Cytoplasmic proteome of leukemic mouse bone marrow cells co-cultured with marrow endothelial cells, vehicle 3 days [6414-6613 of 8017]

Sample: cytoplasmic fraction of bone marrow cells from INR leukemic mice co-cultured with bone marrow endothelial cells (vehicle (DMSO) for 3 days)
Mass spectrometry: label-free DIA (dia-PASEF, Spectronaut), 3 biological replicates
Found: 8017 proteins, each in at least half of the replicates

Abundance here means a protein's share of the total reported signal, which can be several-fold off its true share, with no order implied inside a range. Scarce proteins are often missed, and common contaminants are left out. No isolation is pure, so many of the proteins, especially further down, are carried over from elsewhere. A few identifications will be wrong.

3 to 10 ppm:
Abhd17a Alpha/beta hydrolase domain-containing protein 17A [Q99JW1] [known location: cell membrane and endosome membrane]
Acsl3 Fatty acid CoA ligase Acsl3 [Q9CZW4] [known location: mitochondrion and peroxisome]
Apc Adenomatous polyposis coli protein [Q61315] [known location: cell junction and adherens junction]
Arfrp1 ADP-ribosylation factor-related protein 1 [Q8BXL7] [known location: Golgi]
Arhgef39 Rho guanine nucleotide exchange factor 39 [Q66JY6] [known location: cell membrane]
Atad1 Outer mitochondrial transmembrane helix translocase [Q9D5T0] [known location: mitochondrion and peroxisome]
Bcl2l2 Bcl-2-like protein 2 [P70345] [known location: mitochondrion]
Birc3 Baculoviral IAP repeat-containing protein 3 [O08863] [known location: cytoplasm and nucleus]
Brpf1 Peregrin [B2RRD7] [known location: nucleus and chromosome]
Ca8 Carbonic anhydrase-related protein [P28651]
Carmil2 Capping protein, Arp2/3 and myosin-I linker protein 2 [Q3V3V9] [known location: cytoplasm and cytoskeleton]
Ccser2 Serine-rich coiled-coil domain-containing protein 2 [Q3UHI0] [known location: cytoplasm and cytoskeleton]
Cdc42ep2 Cdc42 effector protein 2 [Q8JZX9] [known location: endomembrane system and cytoplasm]
Cdkal1 Threonylcarbamoyladenosine tRNA methylthiotransferase [Q91WE6] [known location: endoplasmic reticulum]
Cep72 Centrosomal protein of 72 kDa [Q9D3R3] [known location: cytoplasm and cytoskeleton]
Chid1 Chitinase domain-containing protein 1 [Q922Q9] [known location: secreted and lysosome]
Chst12 Carbohydrate sulfotransferase 12 [Q99LL3] [known location: Golgi]
Coprs Coordinator of PRMT5 and differentiation stimulator [Q9CQ13] [known location: nucleus]
Coq9 Ubiquinone biosynthesis protein COQ9, mitochondrial [Q8K1Z0] [known location: mitochondrion]
Dtwd1 tRNA-uridine aminocarboxypropyltransferase 1 [Q9D8U7] [known location: nucleus]
Fam53c Protein FAM53C [Q8BXQ8]
Fars2 Phenylalanine--tRNA ligase, mitochondrial [Q99M01] [known location: mitochondrion]
Fbxl6 F-box/LRR-repeat protein 6 [Q9QXW0]
Fhip2b FHF complex subunit HOOK-interacting protein 2B [Q80YR2]
Fndc3b Fibronectin type III domain-containing protein 3B [Q6NWW9] [known location: membrane]
Fnip1 Folliculin-interacting protein 1 [Q68FD7] [known location: lysosome and cytoplasm]
Foxp4 Forkhead box protein P4 [Q9DBY0] [known location: nucleus]
Gorab RAB6-interacting golgin [Q8BRM2] [known location: cytoplasm and Golgi]
Gpr108 Protein GPR108 [Q91WD0] [known location: Golgi]
Gramd1b Protein Aster-B [Q80TI0] [known location: endoplasmic reticulum and cell membrane]
Gtf3c6 General transcription factor 3C polypeptide 6 [Q9D8P7] [known location: nucleus]
Hace1 E3 ubiquitin-protein ligase HACE1 [Q3U0D9] [known location: Golgi and cytoplasm]
Hars2 Histidine--tRNA ligase, mitochondrial [Q99KK9] [known location: mitochondrion]
Hs2st1 Heparan sulfate 2-O-sulfotransferase 1 [Q8R3H7] [known location: Golgi]
Ids Iduronate 2-sulfatase [Q08890] [known location: lysosome]
Ift172 Intraflagellar transport protein 172 homolog [Q6VH22] [known location: cell projection and cilium]
Ing2 Inhibitor of growth protein 2 [Q9ESK4] [known location: nucleus]
Inpp5e Phosphatidylinositol polyphosphate 5-phosphatase type IV [Q9JII1] [known location: cytoplasm and cytoskeleton]
Isoc2b Isochorismatase domain-containing protein 2B [Q9DCC7] [known location: cytoplasm and nucleus]
Jmjd4 2-oxoglutarate and iron-dependent oxygenase JMJD4 [Q8BFT6] [known location: cytoplasm]
Kics2 KICSTOR subunit 2 [Q6P1I3] [known location: lysosome]
Kmt5c Histone-lysine N-methyltransferase KMT5C [Q6Q783] [known location: nucleus and chromosome]
Krt19 Keratin, type I cytoskeletal 19 [P19001]
Ldhb L-lactate dehydrogenase B chain [P16125] [known location: cytoplasm and mitochondrion]
Mapkbp1 Mitogen-activated protein kinase-binding protein 1 [Q6NS57] [known location: cytoplasm and nucleus]
Mdga2 MAM domain-containing glycosylphosphatidylinositol anchor protein 2 [P60755] [known location: cell membrane]
Mettl22 Methyltransferase-like protein 22 [Q8R1C6] [known location: nucleus]
Mettl23 Histone-arginine methyltransferase METTL23 [A2AA28] [known location: nucleus and cytoplasm]
Mgst3 Glutathione S-transferase 3, mitochondrial [Q9CPU4] [known location: mitochondrion]
Mrpl24 Large ribosomal subunit protein uL24m [Q9CQ06] [known location: mitochondrion]
Mrps15 Small ribosomal subunit protein uS15m [Q9DC71] [known location: mitochondrion]
Mtbp Mdm2-binding protein [Q8BJS8]
Mtch1 Mitochondrial carrier homolog 1 [Q791T5] [known location: mitochondrion]
Mtf1 Metal regulatory transcription factor 1 [Q07243] [known location: nucleus and cytoplasm]
Mtrfr Mitochondrial translation release factor in rescue [Q80VP5] [known location: mitochondrion]
Nbea Neurobeachin [Q9EPN1] [known location: membrane and endomembrane system]
Ndst1 Bifunctional heparan sulfate N-deacetylase/N-sulfotransferase 1 [Q3UHN9] [known location: Golgi]
Ndufs2 NADH dehydrogenase [ubiquinone] iron-sulfur protein 2, mitochondrial [Q91WD5] [known location: mitochondrion]
Nlrc5 Protein NLRC5 [C3VPR6] [known location: cytoplasm]
Pals1 Protein PALS1 [Q9JLB2] [known location: Golgi and cell membrane]
Pla2g6 85/88 kDa calcium-independent phospholipase A2 [P97819] [known location: cytoplasm and cell membrane]
Plxnd1 Plexin-D1 [Q3UH93] [known location: cell membrane and cell projection]
Ppp2r3d Serine/threonine-protein phosphatase 2A regulatory subunit B'' subunit delta [Q9Z176]
Ptprd Receptor-type tyrosine-protein phosphatase delta [Q64487] [known location: membrane]
R3hdm4 R3H domain-containing protein 4 [Q4VBF2] [known location: nucleus]
Rab34 Ras-related protein Rab-34 [Q64008] [known location: cytoplasm and Golgi]
Rab40c Ras-related protein Rab-40C [Q8VHQ4] [known location: cell membrane and cytoplasm]
Rab7b Ras-related protein Rab-7b [Q8VEA8] [known location: late endosome and lysosome]
Rasgrp4 RAS guanyl-releasing protein 4 [Q8BTM9] [known location: cytoplasm and cell membrane]
Rbm19 Probable RNA-binding protein 19 [Q8R3C6] [known location: nucleus and nucleolus]
Rnf111 E3 ubiquitin-protein ligase Arkadia [Q99ML9] [known location: nucleus and cytoplasm]
Rnf130 E3 ubiquitin-protein ligase RNF130 [Q8VEM1] [known location: membrane and cytoplasm]
Rnpepl1 Aminopeptidase RNPEPL1 [G5E872]
Rpgrip1l Protein fantom [Q8CG73] [known location: cytoplasm and cytoskeleton]
Sdhaf4 Succinate dehydrogenase assembly factor 4, mitochondrial [Q8BTE0] [known location: mitochondrion]
Sema4a Semaphorin-4A [Q62178] [known location: cell membrane]
Sgo2a Shugoshin 2A [Q7TSY8] [known location: nucleus and chromosome]
Sh3bgrl2 SH3 domain-binding glutamic acid-rich-like protein 2 [Q8BG73] [known location: nucleus]
Sh3bp5l SH3 domain-binding protein 5-like [Q99LH9]
Shprh E3 ubiquitin-protein ligase SHPRH [Q7TPQ3]
Sipa1l2 Signal-induced proliferation-associated 1-like protein 2 [Q80TE4]
Slc35f6 Solute carrier family 35 member F6 [Q8VE96] [known location: mitochondrion and lysosome]
Slc38a10 Solute carrier family 38 member 10 [Q5I012] [known location: membrane]
Spry2 Protein sprouty homolog 2 [Q9QXV8] [known location: cytoplasm and cytoskeleton]
St3gal4 CMP-N-acetylneuraminate-beta-galactosamide-alpha-2,3-sialyltransferase 4 [Q91Y74] [known location: Golgi]
Stk25 Serine/threonine-protein kinase 25 [Q9Z2W1] [known location: cytoplasm and Golgi]
Sts Steryl-sulfatase [P50427] [known location: microsome membrane and endoplasmic reticulum]
Tbc1d8 TBC1 domain family member 8 [Q9Z1A9]
Tesk2 Dual specificity testis-specific protein kinase 2 [Q8VCT9] [known location: nucleus]
Tgfbr2 TGF-beta receptor type-2 [Q62312] [known location: cell membrane and membrane raft]
Tinf2 TERF1-interacting nuclear factor 2 [Q9QXG9] [known location: nucleus and chromosome]
Tmem120a Transmembrane protein 120A [Q8C1E7] [known location: cell membrane and nucleus]
Tmem9b Transmembrane protein 9B [Q9JJR8] [known location: lysosome and early endosome membrane]
Tpx2 Targeting protein for Xklp2 [A2APB8] [known location: nucleus and cytoplasm]
Tram1 Translocating chain-associated membrane protein 1 [Q91V04] [known location: endoplasmic reticulum]
Trpv2 Transient receptor potential cation channel subfamily V member 2 [Q9WTR1] [known location: cell membrane and cytoplasm]
Vamp2 Vesicle-associated membrane protein 2 [P63044] [known location: cytoplasmic vesicle and secretory vesicle]
Vamp4 Vesicle-associated membrane protein 4 [O70480] [known location: Golgi]
Vps54 Vacuolar protein sorting-associated protein 54 [Q5SPW0] [known location: Golgi and membrane]
Znf318 Zinc finger protein 318 [Q99PP2] [known location: nucleus]
Znf428 Zinc finger protein 428 [Q8C1M2]

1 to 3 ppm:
Abhd16a Phosphatidylserine lipase ABHD16A [Q9Z1Q2] [known location: membrane]
Adcy4 Adenylate cyclase type 4 [Q91WF3] [known location: cell membrane and cytoplasm]
Aktip AKT-interacting protein [Q64362] [known location: cytoplasm and cell membrane]
Antkmt Adenine nucleotide translocase lysine N-methyltransferase [Q501J2] [known location: mitochondrion]
Arid5b AT-rich interactive domain-containing protein 5B [Q8BM75] [known location: nucleus]
Asb8 Ankyrin repeat and SOCS box protein 8 [Q91ZT9] [known location: cytoplasm]
Bad Bcl2-associated agonist of cell death [Q61337] [known location: mitochondrion and cytoplasm]
Bcdin3d RNA 5'-monophosphate methyltransferase [Q91YP1] [known location: cytoplasm]
Brca2 Breast cancer type 2 susceptibility protein homolog [P97929] [known location: nucleus and cytoplasm]
C1galt1 Glycoprotein-N-acetylgalactosamine 3-beta-galactosyltransferase 1 [Q9JJ06] [known location: membrane]
Ccdc15 Coiled-coil domain-containing protein 15 [Q8C9M2] [known location: cytoplasm and cytoskeleton]
Ccdc32 Coiled-coil domain-containing protein 32 [Q8BS39] [known location: membrane and coated pit]
Cd55 Complement decay-accelerating factor, GPI-anchored [Q61475] [known location: cell membrane]
Cdc42ep1 Cdc42 effector protein 1 [Q91W92] [known location: endomembrane system and cytoplasm]
Cdc7 Cell division cycle 7-related protein kinase [Q9Z0H0] [known location: nucleus]
Cep162 Centrosomal protein of 162 kDa [Q6ZQ06] [known location: cytoplasm and cytoskeleton]
Chd2 Chromodomain-helicase-DNA-binding protein 2 [E9PZM4] [known location: nucleus]
Clec2d C-type lectin domain family 2 member D [Q91V08] [known location: cell membrane]
Clec6a C-type lectin domain family 6 member A [Q9JKF4] [known location: cell membrane]
Coq8b Atypical kinase COQ8B, mitochondrial [Q566J8] [known location: mitochondrion and cytoplasm]
Csnk1g1 Casein kinase I isoform gamma-1 [Q8BTH8] [known location: cytoplasm]
Derl2 Derlin-2 [Q8BNI4] [known location: endoplasmic reticulum]
Dtx3 Probable E3 ubiquitin-protein ligase DTX3 [Q80V91] [known location: cytoplasm]
Epc2 Enhancer of polycomb homolog 2 [Q8C0I4] [known location: nucleus]
Fabp3 Fatty acid-binding protein, heart [P11404] [known location: cytoplasm]
Fads3 Fatty acid desaturase 3 [Q9JJE7] [known location: endoplasmic reticulum]
Fah Fumarylacetoacetase [P35505]
Glyctk Glycerate kinase [Q8QZY2] [known location: cytoplasm]
Gng11 Guanine nucleotide-binding protein G(I)/G(S)/G(O) subunit gamma-11 [P61953] [known location: cell membrane]
Grpel2 GrpE protein homolog 2, mitochondrial [O88396] [known location: mitochondrion]
Hexim2 Protein HEXIM2 [Q3TVI4] [known location: nucleus]
Hsd17b8 (3R)-3-hydroxyacyl-CoA dehydrogenase [P50171] [known location: mitochondrion]
Iigp1 Interferon-inducible GTPase 1 [Q9QZ85] [known location: cytoplasm and nucleus]
Il10rb Interleukin-10 receptor subunit beta [Q61190] [known location: membrane]
Il36g Interleukin-36 gamma [Q8R460] [known location: cytoplasm and secreted]
Iqce IQ domain-containing protein E [Q6PCQ0] [known location: cell projection and cilium membrane]
Itsn1 Intersectin-1 [Q9Z0R4] [known location: endomembrane system and synapse]
Klf2 Krueppel-like factor 2 [Q60843] [known location: nucleus]
Klhl36 Kelch-like protein 36 [Q8R124]
Lclat1 Lysocardiolipin acyltransferase 1 [Q3UN02] [known location: endoplasmic reticulum]
Lman2l VIP36-like protein [P59481] [known location: endoplasmic reticulum and Golgi]
Loxl4 Lysyl oxidase homolog 4 [Q924C6] [known location: secreted and extracellular space]
Marchf7 E3 ubiquitin-protein ligase MARCHF7 [Q9WV66] [known location: cytoplasm]
Mcl1 Induced myeloid leukemia cell differentiation protein Mcl-1 homolog [P97287] [known location: membrane and cytoplasm]
Mcm10 Protein MCM10 homolog [Q0VBD2] [known location: nucleus]
Med13 Mediator of RNA polymerase II transcription subunit 13 [Q5SWW4] [known location: nucleus]
Mia2 Melanoma inhibitory activity protein 2 [Q91ZV0] [known location: endoplasmic reticulum]
Mlycd Malonyl-CoA decarboxylase, mitochondrial [Q99J39] [known location: cytoplasm and mitochondrion]
Mmp12 Macrophage metalloelastase [P34960] [known location: secreted and extracellular space]
Mpdz Multiple PDZ domain protein [Q8VBX6] [known location: cell membrane and apical cell membrane]
Mphosph8 M-phase phosphoprotein 8 [Q3TYA6] [known location: nucleus and chromosome]
Mrpl1 Large ribosomal subunit protein uL1m [Q99N96] [known location: mitochondrion]
Mrpl23 Large ribosomal subunit protein uL23m [O35972] [known location: mitochondrion]
Mrpl3 Large ribosomal subunit protein uL3m [Q99N95] [known location: mitochondrion]
Mrpl37 Large ribosomal subunit protein mL37 [Q921S7] [known location: mitochondrion]
Mrpl41 Large ribosomal subunit protein mL41 [Q9CQN7] [known location: mitochondrion]
Mrps12 Small ribosomal subunit protein uS12m [O35680] [known location: mitochondrion]
Mrps28 Small ribosomal subunit protein bS1m [Q9CY16] [known location: mitochondrion]
Myc Myc proto-oncogene protein [P01108] [known location: nucleus and nucleoplasm]
Ndufb5 NADH dehydrogenase [ubiquinone] 1 beta subcomplex subunit 5, mitochondrial [Q9CQH3] [known location: mitochondrion]
Nepro Nucleolus and neural progenitor protein [Q8R2U2] [known location: nucleus and nucleolus]
Nfs1 Cysteine desulfurase [Q9Z1J3] [known location: mitochondrion]
Nkx2-3 Homeobox protein Nkx-2.3 [P97334] [known location: nucleus]
Orc3 Origin recognition complex subunit 3 [Q9JK30] [known location: nucleus and chromosome]
Pcdha4/Pcdhga4 Protocadherin alpha-4 [O88689] [known location: cell membrane]
Pcyt1b Choline-phosphate cytidylyltransferase B [Q811Q9] [known location: endoplasmic reticulum and cytoplasm]
Pdgfrb Platelet-derived growth factor receptor beta [P05622] [known location: cell membrane and cytoplasmic vesicle]
Pex11b Peroxisomal membrane protein 11B [Q9Z210] [known location: peroxisome]
Pex12 Peroxisome assembly protein 12 [Q8VC48] [known location: peroxisome]
Pot1 Protection of telomeres protein 1 [Q91WC1] [known location: nucleus and chromosome]
Ppp1r12b Protein phosphatase 1 regulatory subunit 12B [Q8BG95] [known location: cytoplasm and cytoskeleton]
Prelid1 PRELI domain-containing protein 1, mitochondrial [Q8R107] [known location: mitochondrion]
Ptgir Prostacyclin receptor [P43252] [known location: cell membrane]
Ptgs2 Prostaglandin G/H synthase 2 [Q05769] [known location: microsome membrane and endoplasmic reticulum]
Rexo4 RNA exonuclease 4 [Q6PAQ4] [known location: nucleus and nucleolus]
Rnf135 E3 ubiquitin-protein ligase RNF135 [Q9CWS1] [known location: cytoplasm and stress granule]
Rnf187 E3 ubiquitin-protein ligase RNF187 [Q8BFX1] [known location: cytoplasm and nucleus]
Rsc1a1 Regulatory solute carrier protein family 1 member 1 [Q9ER99] [known location: cell membrane and nucleus]
Sh2b3 SH2B adapter protein 3 [O09039]
Six5 Homeobox protein SIX5 [P70178] [known location: nucleus]
Slc39a7 Zinc transporter SLC39A7 [Q31125] [known location: endoplasmic reticulum and Golgi]
Snapc1 snRNA-activating protein complex subunit 1 [Q8K0S9] [known location: nucleus]
Snapc2 snRNA-activating protein complex subunit 2 [Q91XA5] [known location: nucleus]
St3gal2 CMP-N-acetylneuraminate-beta-galactosamide-alpha-2,3-sialyltransferase 2 [Q11204] [known location: Golgi and secreted]
Strbp Spermatid perinuclear RNA-binding protein [Q91WM1] [known location: cytoplasm and cytoskeleton]
Tcf20 Transcription factor 20 [Q9EPQ8] [known location: nucleus]
Tedc1 Tubulin epsilon and delta complex protein 1 [Q3UK37] [known location: cell projection and cilium]
Tent2 Poly(A) RNA polymerase GLD2 [Q91YI6] [known location: cytoplasm and nucleus]
Timm10 Mitochondrial import inner membrane translocase subunit Tim10 [P62073] [known location: mitochondrion]
Tmem177 Transmembrane protein 177 [Q8BPE4] [known location: mitochondrion]
Tmem183 Transmembrane protein 183 [Q9JJB9] [known location: membrane]
Traf5 TNF receptor-associated factor 5 [P70191] [known location: cytoplasm and cytosol]
Trim44 Tripartite motif-containing protein 44 [Q9QXA7]
Ubxn8 UBX domain-containing protein 8 [Q9QZ49] [known location: endoplasmic reticulum]
Uhmk1 Serine/threonine-protein kinase Kist [P97343] [known location: nucleus]
Uqcc2 Ubiquinol-cytochrome c reductase complex assembly factor 2 [Q9CQY6] [known location: mitochondrion]
Usp1 Ubiquitin carboxyl-terminal hydrolase 1 [Q8BJQ2] [known location: nucleus]
Wls Protein wntless homolog [Q6DID7] [known location: Golgi and cytoplasmic vesicle membrane]
Zhx1 Zinc fingers and homeoboxes protein 1 [P70121] [known location: nucleus]